Title: PPP1R9B Neurabin-2, Homo sapiens (entries 1 to 240 of 720)

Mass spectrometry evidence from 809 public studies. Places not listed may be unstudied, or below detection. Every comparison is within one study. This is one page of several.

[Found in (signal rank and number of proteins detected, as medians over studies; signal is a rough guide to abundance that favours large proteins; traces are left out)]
- entorhinal cortex; no. 32 of 4800 (1 study)
- CD8+ CAR-T cells; no. 150 of 6400 (1 study)
- MAST109 cells; no. 840 of 8700 (1 study)
- prefrontal cortex; no. 890 of 8500 (1 study)
- premotor cortex; no. 620 of 3700 (1 study)
- B cells; no. 680 of 4400 (2 studies, 420 to 940)
- hippocampal graft (Homo sapiens with Mus musculus); no. 900 of 7600 (1 study)
- KCNR cells; no. 1000 of 8700 (1 study)
- Mast97 cells; no. 1100 of 8700 (1 study)
- NCI-H292 cells; no. 920 of 6000 (1 study)
- TIG-3 cells; no. 1000 of 6700 (1 study)
- MRC-5 cells; no. 980 of 5900 (1 study)
- MRC-5 cells (Homo sapiens with Simian adenovirus Y25 with Severe acute respiratory syndrome coronavirus 2); no. 1000 of 5900 (1 study)
- foreskin fibroblasts; no. 1100 of 7200 (1 study)
- blood platelets; no. 740 of 2600 (4 studies, 560 to 940)
- platelets; no. 880 of 3500 (5 studies, 570 to 1500)
- Kasumi-1 cells; no. 1000 of 4500 (3 studies, 960 to 1800)
- fibroblasts (Homo sapiens with Murine respirovirus); no. 1300 of 7300 (1 study)
- hippocampus; no. 970 of 4100 (4 studies, 750 to 1300)
- peripheral blood mononuclear cells; no. 1200 of 5900 (5 studies, 680 to 1500)
- iPSC-derived neural cells; no. 1400 of 8300 (1 study)
- 1BR3-hTERT cells; no. 1400 of 7400 (1 study)
- mesangial cells; no. 1300 of 6800 (1 study)
- ERα-CALUX cells; no. 1100 of 4700 (1 study)
- mature monocyte-derived dendritic cells; no. 990 of 3800 (1 study)
- adipose tissue mast cells; no. 900 of 3000 (1 study)
- naive B cells; no. 980 of 3300 (2 studies, 820 to 1100)
- iPSC-derived neuronal cells; no. 1500 of 7600 (1 study)
- cultured breast cell line; no. 1500 of 6900 (1 study)
- T2 cells; no. 1200 of 4700 (1 study)
- skin mast cells; no. 960 of 2900 (1 study)
- GSC456 glioblastoma stem cells; no. 1500 of 7000 (1 study)
- MUTZ-3 cells; no. 1200 of 4200 (1 study)
- AMO-1 cells; no. 1300 of 5300 (1 study)
- iPSC-derived midbrain progenitor cells; no. 1500 of 6700 (1 study)
- OCI-AML2 cells; no. 1400 of 5200 (2 studies, 850 to 1800)
- motor cortex; no. 1000 of 3000 (1 study)
- monocyte-derived mature dendritic cells; no. 1200 of 3900 (1 study)
- iPSC-derived astrocytes (Homo sapiens with JC polyomavirus); no. 1600 of 7600 (1 study)
- LM2 cells; no. 1600 of 7400 (1 study)
- induced neurons; no. 1500 of 5900 (5 studies, 860 to 2200)
- HFFF2 cells; no. 1600 of 6700 (1 study)
- BT-474 cells; no. 1500 of 5800 (4 studies, 1000 to 1800)
- skeletal muscle fibers; no. 970 of 2500 (2 studies, 750 to 1200)
- ARPE-19 cells; no. 1600 of 6600 (2 studies, 1200 to 2000)
- spleen; no. 1100 of 3200 (1 study)
- RC-K8 cells; no. 1700 of 7800 (1 study)
- N/TERT-1 keratinocytes; no. 1600 of 6900 (1 study)
- MD55A3 cells; no. 1700 of 7700 (1 study)
- CD4+ T cells; no. 1800 of 7700 (2 studies, 1700 to 1800)
- KG-1a cells; no. 1500 of 6000 (1 study)
- middle temporal gyrus; no. 1100 of 3200 (1 study)
- midbrain organoids; no. 1300 of 4400 (2 studies, 930 to 1700)
- cerebral cortex; no. 1500 of 5500 (5 studies, 1300 to 3000)
- monocytes; no. 1100 of 3000 (3 studies, 870 to 1200)
- pancreatic neuroendocrine neoplasm; no. 1700 of 7000 (1 study)
- synovial membrane; no. 1700 of 7000 (1 study)
- SK-N-SH cells (Homo sapiens with Severe acute respiratory syndrome coronavirus 2); no. 1400 of 4600 (1 study)
- bone marrow mesenchymal stem cells; no. 1500 of 5500 (2 studies, 230 to 2800)
- hTERT RPE-1 cells; no. 1800 of 7100 (3 studies, 1700 to 2700)
- monocyte-derived mature dendritic cells (Homo sapiens with Human alphaherpesvirus 1); no. 1300 of 3900 (1 study)
- SW1990 cells; no. 1700 of 7000 (1 study)
- NB1 cells; no. 1900 of 8300 (2 studies, 1300 to 2600)
- SK-HEP-1 cells; no. 1300 of 3600 (1 study)
- A549-hACE2 cells (Homo sapiens with Severe acute respiratory syndrome coronavirus 2); no. 1700 of 6700 (1 study)
- HEL92.1.7 cells; no. 1600 of 5800 (1 study)
- kidney tubular epithelial cells; no. 2100 of 9200 (1 study)
- lentoid bodies; no. 2000 of 8700 (1 study)
- esophageal epithelium; no. 1100 of 2500 (1 study)
- BT-20 cells; no. 2000 of 8100 (1 study)
- A549-hACE2 cells; no. 1800 of 6700 (1 study)
- SK-N-SH cells (Homo sapiens with Japanese encephalitis virus); no. 1200 of 3200 (1 study)
- SK-N-SH cells; no. 1300 of 3300 (1 study)
- Flp-In T-REx 293 cells; no. 2000 of 8300 (1 study)
- pleura; no. 1600 of 5500 (1 study)
- SCC13 cells; no. 1500 of 4400 (1 study)
- SET-2 cells; no. 1700 of 5900 (1 study)
- synovial fibroblasts; no. 1400 of 4100 (2 studies, 760 to 2100)
- mature monocyte-derived dendritic cells (Homo sapiens with human herpesvirus 1); no. 1400 of 3800 (1 study)
- sensorimotor cortex; no. 1300 of 3200 (1 study)
- BJ-5ta cells; no. 1800 of 6400 (1 study)
- colon cancer cells; no. 1800 of 6100 (1 study)
- temporal cortex; no. 1600 of 4800 (2 studies, 1500 to 1600)
- Ewing sarcoma xenograft tumors (Homo sapiens with Mus musculus); no. 1700 of 5600 (1 study)
- OV81.2 cells; no. 1900 of 7200 (1 study)
- chronic lymphocytic leukemia cells; no. 1400 of 3800 (3 studies, 690 to 2100)
- MCF7 and T47D cells; no. 2000 of 7400 (1 study)
- SH-SY5Y cells; no. 2000 of 7500 (13 studies, middle half 1600 to 2600)
- tumor; no. 1800 of 6200 (1 study)
- monocyte-derived mature dendritic cells (Homo sapiens with Human alphaherpesvirus 2); no. 1400 of 3900 (1 study)
- pheochromocytoma cells; no. 1400 of 3600 (1 study)
- Purkinje cells; no. 1400 of 3400 (1 study)
- SK-N-SH cells (Homo sapiens with West Nile virus); no. 1300 of 3200 (1 study)
- anterior lens capsule; no. 1800 of 5500 (1 study)
- UT-7 cells; no. 1800 of 5900 (1 study)
- skin-derived mast cells; no. 1500 of 4100 (1 study)
- SNU-387 cells; no. 1900 of 6300 (2 studies, 1200 to 2600)
- PEO1 cells; no. 1900 of 6300 (1 study)
- monocyte-derived macrophages; no. 1700 of 5000 (8 studies, middle half 1600 to 2100)
- Hs 578T cells; no. 1800 of 5600 (2 studies, 1400 to 2300)
- glioblastoma cells; no. 2100 of 7200 (3 studies, 2000 to 3400)
- peripheral blood leukocytes; no. 1600 of 4100 (1 study)
- HFFF-TERT fibroblasts; no. 2000 of 6900 (2 studies, 1600 to 2400)
- myotubes; no. 1700 of 4800 (1 study)
- NALM-6 cells; no. 2200 of 8100 (1 study)
- HMC3 cells; no. 2200 of 8200 (1 study)
- A-498 cells; no. 2100 of 7400 (1 study)
- kidney tubulointerstitium; no. 2000 of 6800 (1 study)
- stem cell-derived islets; no. 1700 of 4700 (1 study)
- colorectal tumor; no. 2200 of 8000 (2 studies, 370 to 4100)
- skin fibroblasts; no. 1600 of 4300 (8 studies, middle half 1300 to 2400)
- CD8+ T cells; no. 1100 of 2100 (1 study)
- EOL-1 cells; no. 1900 of 5900 (1 study)
- THP-1 macrophages (Homo sapiens with Vaccinia virus); no. 2100 of 7200 (1 study)
- macrophages; no. 1500 of 3600 (2 studies, 1400 to 1600)
- HCT116 cells; no. 1900 of 5600 (30 studies, middle half 1600 to 2100)
- KBM-7 cells; no. 2200 of 7500 (1 study)
- U2OS cells; no. 2000 of 6500 (12 studies, middle half 1700 to 2200)
- HT-1080 cells; no. 2100 of 6600 (4 studies, 1500 to 3300)
- occipital cortex; no. 1600 of 3800 (1 study)
- neuroblastoma cells; no. 1600 of 3800 (1 study)
- cancer cell lines; no. 2100 of 6900 (2 studies, 960 to 3300)
- cortical organoids; no. 1800 of 4900 (3 studies, 850 to 2100)
- iPSC-derived dopaminergic neurons; no. 2400 of 8800 (1 study)
- AML cells; no. 1900 of 5800 (4 studies, 1400 to 2600)
- intermediate monocytes; no. 1600 of 4100 (1 study)
- MIA PaCa-2 cells; no. 2000 of 6100 (8 studies, middle half 1500 to 2600)
- circulating osteoprogenitor cells; no. 1400 of 2900 (1 study)
- microglia; no. 2200 of 7200 (1 study)
- SKM-1 cells; no. 2000 of 6000 (1 study)
- MEL202 R625G-DEG cells; no. 2300 of 7900 (1 study)
- HFFF-TERT fibroblasts (Homo sapiens with Vaccinia virus); no. 2200 of 6900 (2 studies, 1700 to 2600)
- OCI-AML3 cells; no. 1700 of 4300 (3 studies, 870 to 2200)
- mesenchymal stem cells; no. 2200 of 6900 (2 studies, 1900 to 2400)
- olfactory bulb; no. 1400 of 2700 (1 study)
- NBL-S cells; no. 1600 of 3900 (1 study)
- LS1034 cells; no. 2300 of 7900 (1 study)
- THP-1 cells; no. 1900 of 5500 (14 studies, middle half 1700 to 2100)
- RKO cells; no. 2200 of 7000 (5 studies, 1200 to 3000)
- iPSC-derived cortical neurons; no. 1900 of 5500 (2 studies, 990 to 2900)
- TEX cells; no. 2200 of 6800 (1 study)
- ME-1 cells; no. 2000 of 5800 (1 study)
- RPE1 cells; no. 1800 of 4600 (3 studies, 740 to 1900)
- bone marrow plasma cells; no. 2100 of 5900 (1 study)
- frontal cortex; no. 1600 of 3700 (3 studies, 1100 to 2000)
- QH cells; no. 1600 of 3500 (1 study)
- SK-N-BE(2) cells (Homo sapiens with Human alphaherpesvirus 3); no. 2000 of 5600 (1 study)
- neurons; no. 2000 of 5800 (1 study)
- testis; no. 2000 of 5700 (1 study)
- SUM159PT cells; no. 2000 of 5600 (5 studies, 1400 to 3500)
- LNCaP AI cells; no. 2200 of 6700 (1 study)
- iPSC-derived microglia; no. 2200 of 6700 (2 studies, 1200 to 3200)
- valve interstitial cells; no. 2400 of 7600 (1 study)
- glioblastoma tumor; no. 1500 of 3100 (1 study)
- RS4;11 cells; no. 2100 of 5800 (1 study)
- NCI-H929 cells; no. 2500 of 8500 (1 study)
- mature monocyte-derived dendritic cells (Homo sapiens with human herpesvirus 2); no. 1700 of 3800 (1 study)
- temporal lobe; no. 1700 of 3800 (1 study)
- lymphoblastoid cells; no. 1700 of 3600 (2 studies, 1400 to 2000)
- ovarian clear cell carcinoma cells; no. 2200 of 6100 (1 study)
- pancreatic tumor; no. 2500 of 8200 (2 studies, 2200 to 2900)
- SD-1 cells; no. 2100 of 5700 (1 study)
- KG-1 cells; no. 2200 of 6000 (1 study)
- A2780 cells; no. 2200 of 6100 (4 studies, 1500 to 2900)
- cerebellum; no. 1700 of 3500 (4 studies, 1300 to 2100)
- THP-1 macrophages; no. 2000 of 4800 (8 studies, middle half 1200 to 2300)
- pluripotent stem cell-derived neurons; no. 1800 of 4100 (1 study)
- dermal microvascular endothelial cells; no. 2300 of 6700 (2 studies, 1400 to 3200)
- NT2 cells; no. 2200 of 6100 (2 studies, 830 to 3600)
- dermal fibroblasts; no. 2200 of 5800 (7 studies, 1600 to 3200)
- tumor-associated macrophages; no. 1900 of 4700 (2 studies, 1100 to 2800)
- A549 cells (Homo sapiens with Simian adenovirus Y25 with Severe acute respiratory syndrome coronavirus 2); no. 2300 of 6400 (1 study)
- LS180 cells; no. 3000 of 11000 (1 study)
- OV231 cells; no. 2400 of 7200 (1 study)
- CD34+ hematopoietic stem/progenitor cells; no. 2400 of 7000 (1 study)
- luminal progenitor cells; no. 2200 of 5800 (1 study)
- stem cell-derived cardiomyocyte aggregates; no. 1800 of 4000 (1 study)
- white matter; no. 1500 of 2600 (3 studies, 860 to 2400)
- cerebral organoids; no. 2300 of 6100 (7 studies, 1300 to 3100)
- U251 cells; no. 2100 of 5400 (3 studies, 1300 to 2800)
- DAOY cells; no. 2400 of 7000 (1 study)
- CD4+CCR6+ T cells; no. 2100 of 5000 (1 study)
- IMR-32 cells; no. 1600 of 3200 (1 study)
- fibroblasts; no. 2500 of 7000 (4 studies, 1300 to 2900)
- tonsil; no. 2100 of 5000 (1 study)
- T cells; no. 1800 of 3700 (5 studies, 880 to 2700)
- JeKo-1 cells; no. 2200 of 5500 (1 study)
- medulloblastoma; no. 2600 of 7700 (2 studies, 2300 to 2900)
- NB4 cells; no. 2100 of 4900 (2 studies, 2000 to 2100)
- PL-21 cells; no. 2200 of 5700 (1 study)
- embryoid bodies; no. 2500 of 7200 (1 study)
- SK-MEL-28 cells; no. 3100 of 11000 (1 study)
- low-grade serous ovarian carcinoma cell lines; no. 2200 of 5500 (1 study)
- brain; no. 2100 of 4900 (4 studies, 1500 to 2600)
- TT cells; no. 2700 of 8100 (1 study)
- ML-2 cells; no. 2300 of 5800 (1 study)
- OCI-AML5 cells; no. 2300 of 5900 (1 study)
- low-grade serous ovarian cancer cells; no. 1700 of 3400 (1 study)
- leukemic stem/progenitor cells; no. 2600 of 7800 (1 study)
- iPSC-derived neurons; no. 2500 of 6900 (5 studies, 1200 to 4600)
- brain microvascular endothelial cells; no. 2200 of 5300 (3 studies, 1800 to 3200)
- A549 cells (Homo sapiens with Influenza A virus); no. 2800 of 8600 (3 studies, 1800 to 2900)
- double-positive cells; no. 2300 of 5800 (1 study)
- JJN-3 cells; no. 2800 of 8400 (1 study)
- SNU-C5 cells (Homo sapiens with Escherichia coli); no. 2900 of 9100 (1 study)
- MV4-11 cells; no. 2400 of 6300 (4 studies, 1300 to 3400)
- monocyte-derived dendritic cells; no. 1400 of 2100 (1 study)
- high-grade glioma; no. 1800 of 3500 (2 studies, 1500 to 2100)
- WM239A cells; no. 2600 of 7200 (1 study)
- Tig120 fibroblasts; no. 1800 of 3500 (1 study)
- osteoblasts; no. 2600 of 7100 (1 study)
- metastatic pancreatic ductal adenocarcinoma tumor; no. 2600 of 7000 (1 study)
- telencephalic organoids; no. 2400 of 5900 (1 study)
- parietal cortex; no. 1900 of 3700 (1 study)
- Burkitt lymphoma tumor; no. 2200 of 4900 (1 study)
- SNU-C5 cells; no. 2800 of 8000 (1 study)
- iPSC-derived retinal pigment epithelium; no. 2700 of 7600 (1 study)
- LP-1 cells; no. 2800 of 8100 (1 study)
- proximal tubular epithelial cells; no. 2500 of 6400 (1 study)
- astrocytes (Homo sapiens with Severe acute respiratory syndrome coronavirus 2); no. 2400 of 5600 (1 study)
- U937 cells; no. 2400 of 5800 (5 studies, 1400 to 3100)
- RCC4 cells; no. 2500 of 6300 (1 study)
- neutrophils; no. 1700 of 2900 (5 studies, 1500 to 1900)
- astrocytes; no. 2400 of 5600 (1 study)
- meibomian gland carcinoma cells; no. 1900 of 3800 (1 study)
- MEG-01 cells; no. 2700 of 7300 (2 studies, 1400 to 4000)
- K562 cells; no. 2600 of 6500 (18 studies, middle half 2100 to 3400)
- cancer-associated fibroblasts; no. 2600 of 6700 (2 studies)
- mobilized peripheral blood CD34+ cells; no. 2900 of 8300 (1 study)
- choroid plexus organoids; no. 2500 of 6300 (1 study)
- astrocytes (Homo sapiens with Human immunodeficiency virus 1 with Severe acute respiratory syndrome coronavirus 2); no. 2400 of 5600 (1 study)
- MDA-MB-231-LM2 cells; no. 2400 of 5600 (1 study)
- MOLM-13 cells; no. 2200 of 4800 (4 studies, 440 to 3500)
- THP-1 cells (Homo sapiens with Mycobacterium marinum); no. 1800 of 3100 (1 study)
- MDA-MB-231 cells; no. 2400 of 5700 (22 studies, middle half 2000 to 2700)
- 451Lu cells; no. 2000 of 4000 (1 study)
- H4 cells; no. 2300 of 5100 (1 study)
- breast; no. 2600 of 6600 (2 studies, 2100 to 3100)
- medulloblastoma tumor; no. 2900 of 8300 (1 study)
- glioma stem cells; no. 3000 of 8500 (2 studies, 2700 to 3200)